**Ttyh2 (Protein tweety homolog), Rattus norvegicus [D4A4P8]**

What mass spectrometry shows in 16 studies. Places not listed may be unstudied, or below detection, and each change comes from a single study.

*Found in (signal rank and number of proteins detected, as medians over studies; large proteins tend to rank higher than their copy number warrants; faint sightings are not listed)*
liver; no. 2300 of 4600 (3 studies, 2300 to 2400)
NR8383 cells; no. 2700 of 6000 (1 study)
INS-1 cells; no. 2600 of 4600 (1 study)
oligodendrocyte precursor cells; no. 2400 of 3400 (1 study)
brain; no. 3200 of 6100 (2 studies, 2100 to 4300)
kidney; no. 4300 of 7600 (2 studies, 4100 to 4400)
spinal cord; no. 4300 of 6700 (2 studies)
INS-1E cells; no. 5400 of 10000 (1 study)

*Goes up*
NHE6 knockout vs wild type, in hippocampus of young (1.5-month-old) male rats: 1.4x (n=7)
NHE6 knockout vs wild type, in hippocampus of 8.5-month-old male rats: 1.4x (n=7)
1 day of differentiation vs undifferentiated myoblasts, in membrane-enriched fraction of rat L6 myoblast cell line differentiated into myotubes: 1.4x (n=3)
24 h after oleic acid vs before treatment, in lung tissue of rats: 1.7x (n=3)
iE-DAP with CDX vs iE-DAP alone, in rat alveolar macrophage NR8383 cells: 1.7x (n=4)

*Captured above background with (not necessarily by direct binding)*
UV crosslinking vs no UV, after pacSph labelling, in streptavidin pull-downs of pacSph-labelled sphingolipid-protein complexes from Sgpl1-knockout rat Ins1E cells: 9.7x (n=4, technical repeats)

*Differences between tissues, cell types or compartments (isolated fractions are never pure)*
synaptic vesicle fraction vs synaptosome fraction, in Rattus norvegicus brain: 4.4x higher (n=3)
cytoplasm vs total lysate, in Rattus norvegicus INS-1E cells: 13x lower (n=3)